# yabR Uncharacterized protein YabR in Bacillus subtilis [P37560]

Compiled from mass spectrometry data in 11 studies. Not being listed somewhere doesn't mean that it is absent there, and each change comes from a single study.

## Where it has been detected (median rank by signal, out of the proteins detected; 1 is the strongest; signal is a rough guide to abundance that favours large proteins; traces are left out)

- cultured cells [#390 of 1600 (7 studies, 130 to 580)]
- pellicle biofilm [#820 of 2500 (1 study)]
- spores [#710 of 1500 (2 studies, 670 to 750)]

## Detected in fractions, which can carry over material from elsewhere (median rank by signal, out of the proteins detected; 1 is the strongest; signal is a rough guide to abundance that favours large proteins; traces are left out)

- cultured cells, cytosol [#270 of 1100 (1 study)]

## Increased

- 3% ethanol (60 min) vs untreated, in stressosome deletion strain, in Bacillus subtilis PY79 cells with clean deletion of rsbRA-rsbS and all other stressosome components: 2.4x (n=3)
- 3% ethanol (60 min) vs untreated, in rsbRA/rsbS stop-codon strain, in Bacillus subtilis PY79 cells with stop codons in rsbRA and rsbS and deletion of other stressosome components: 2.2x (n=3)

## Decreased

- 75 g/L surfactin (10 min) vs untreated, in Bacillus subtilis strain 168 (KM0) cells grown in mineral salt medium: 1.5x (n=3)
- transition phase vs late exponential phase, wild type, in Bacillus subtilis 168 cells grown in LB: 1.7x (n=4)
- moderate high-pressure superdormant spores vs initial dormant spores, in spores of Bacillus subtilis strain PS533: 1.6x (n=4)